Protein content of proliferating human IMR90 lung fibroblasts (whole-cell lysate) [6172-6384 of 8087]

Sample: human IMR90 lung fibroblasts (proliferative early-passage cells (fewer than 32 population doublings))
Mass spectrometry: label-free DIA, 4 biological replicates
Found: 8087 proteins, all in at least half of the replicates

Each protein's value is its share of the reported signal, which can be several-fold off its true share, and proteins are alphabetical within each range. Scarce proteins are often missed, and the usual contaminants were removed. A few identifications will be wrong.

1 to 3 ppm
ABCD1; ACAP3; ACTR5; ACVR1B; ACYP2; ADAMTS2; AFTPH; AGPAT4; ALDH1L1; ALDH3A2.
AMOTL1; AMPD3; AMZ2; APBB1; ARF3; ARG1; ARVCF; ATAT1; ATM; ATN1.
ATR; AURKA; BIN3; BOD1; BTBD1; CACHD1; CACUL1; CBX8; CCDC12; CDC45.
CDR2; CENPA; CENPI; CGAS; CHCHD1; CHEK2; CHKB; CHST3; CLASRP; CNNM4.
CNOT6L; COX16; CSNK1G2; CUSTOS; DDA1; DENND1A; DGCR8; DGKH; DMAC2; DMD.
DNAJC30; DUSP10; DYNC2I2; EDEM1; EEF1AKMT2; EMSY; ETNK2; FAM168A; FAM171A1; FAM222B.
FAM32A; FBXL8; FBXO38; FBXO4; FBXO45; FUCA1; FURIN; GALC; GLA; GMPR.
GNB2; GPATCH11; GPR180; HAUS1; HEMK2; HERPUD2; HIRA; HMGCR; ICAM5; IL13RA1.
IMPA2; INPP4B; INTS2; IP6K1; IQSEC2; IRAG1; ITPRIPL2; JUNB; KANSL1; KAT7.
KATNBL1; KBTBD4; KMT2A; KSR1; LENG8; LPGAT1; LRRC1; LRRC14; LTBP1; LTBP2.
LZTR1; MAB21L2; MACROD1; MAN1C1; MAPK7; MARCHF3; MEAF6; MLKL; MLPH; MLST8.
MON1B; MTARC2; MTHFR; MTHFSD; NAA40; NACAD; NAP1L5; NDUFAF5; NEO1; NEPRO.
NHLRC3; NIN; NOCT; NOL4L; NOMO2; NOPCHAP1; NRGN; NRK; OBI1; OSBPL10.
OXSM; PASK; PCDHGA12; PDRG1; PDSS2; PEX12; PEX6; PFKFB2; PHRF1; PIGG.
PIKFYVE; PLTP; POLD3; POLR3E; PPCDC; PRDM8; PRPH; PRR11; PRRT3; PSG1.
PTRH1; RAB31; RAB3A; RBM33; RBP1; REEP4; RGS4; RNASET2; RNF170; RSPRY1.
RUNX2; RXRA; S100A8; S100A9; SARM1; SASH1; SDR39U1; SETMAR; SH3BP2; SIK2.
SIRT3; SKA1; SKA3; SLC20A2; SLC25A15; SLC25A25; SLC25A46; SLC35A1; SLC37A2; SLC39A6.
SNX24; SNX25; SP3; SPAG1; SPRY2; STK17B; STX1B; TAF10; TAF12; TAF9.
TAGLN3; TANGO2; TAOK2; TBCEL; TGFBRAP1; THBS2; TIMM10; TMEM164; TMEM208; TMEM223.
TNFAIP2; TONSL; TRIM38; TRIM47; TRMT13; TRMT2B; TRMU; UBE2F; WDCP; WDR54.
WDR83; WDR91; ZNF687.